SCO4587 – NADPH-dependent FMN reductase-like domain-containing protein, Streptomyces coelicolor

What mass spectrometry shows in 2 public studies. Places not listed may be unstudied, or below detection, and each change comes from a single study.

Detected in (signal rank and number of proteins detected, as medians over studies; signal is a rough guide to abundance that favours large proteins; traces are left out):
* cultured cells — rank 1200 of 1700 (1 study)

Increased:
* Streptomyces coelicolor colonies grown on SFM agar; strain 2H1I vs wild type: quantified only in 2H1I (n=3)
* Streptomyces coelicolor colonies grown on SFM agar; strain 9H1A vs wild type: quantified only in 9H1A (n=3)

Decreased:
* mycelium of Streptomyces coelicolor M145 from batch fermentations; 41 h vs 29 h after inoculation (after vs before phosphate depletion): 4.6× (n=3)
* mycelium of Streptomyces coelicolor M1152 from batch fermentations vs mycelium of Streptomyces coelicolor M145 from batch fermentations; M1152 vs M145 at 33 h after inoculation: 5× (n=3)